# At2g15320 (Leucine-rich repeat (LRR) family protein), Arabidopsis thaliana [AT2G15320]

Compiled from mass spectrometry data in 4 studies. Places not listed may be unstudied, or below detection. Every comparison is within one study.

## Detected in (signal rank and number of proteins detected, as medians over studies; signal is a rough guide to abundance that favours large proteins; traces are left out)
• leaf trichomes — no. 540 of 940 (1 study)
• leaf — no. 2500 of 4300 (1 study)
• whole plant — no. 4600 of 7700 (2 studies, 3000 to 6300)

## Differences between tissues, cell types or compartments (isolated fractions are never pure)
• Arabidopsis thaliana; purified trichomes vs trichome-depleted leaf: quantified only in Purified trichomes (n=4)